# Zymomonas mobilis ZMO0809, UPF0235 protein ZMO0809

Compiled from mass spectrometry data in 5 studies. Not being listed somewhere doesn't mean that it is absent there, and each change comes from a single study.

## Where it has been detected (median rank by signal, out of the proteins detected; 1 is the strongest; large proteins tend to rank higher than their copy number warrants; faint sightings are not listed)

cultured cells	rank 1100 of 1600 (2 studies, 1000 to 1100)

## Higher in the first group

50% hydrolysate vs minimal medium [Zymomonas mobilis ZM4 cultures grown anaerobically]: 1.7x (n=3)
100% hydrolysate vs minimal medium [Zymomonas mobilis ZM4 cultures grown anaerobically]: 9.4x (n=3)

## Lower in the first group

cellobiose-adapted growth vs glucose growth [cell pellets of Zymomonas mobilis ZM4 expressing Caulobacter crescentus glycosyl hydrolase GH3]: 2.1x (n=3)
sucrose-adapted growth vs glucose growth [cell pellets of Zymomonas mobilis ZM4 expressing Caulobacter crescentus glycosyl hydrolase GH3]: 1.5x (n=3)
ammonium-limited shift to N2 fixation (2 h) vs ammonium-replete control at 2 h [anaerobic minimal-medium cultures of Zymomonas mobilis ZM4 grown on glucose]: 2.5x (n=2)
6 h vs first sample during ammonium-limited shift to N2 fixation [anaerobic minimal-medium cultures of Zymomonas mobilis ZM4 grown on glucose]: 2.5x (n=3)
0.15 M isobutanol vs untreated minimal medium [Zymomonas mobilis ZM4 cultures grown anaerobically]: 2x (n=4)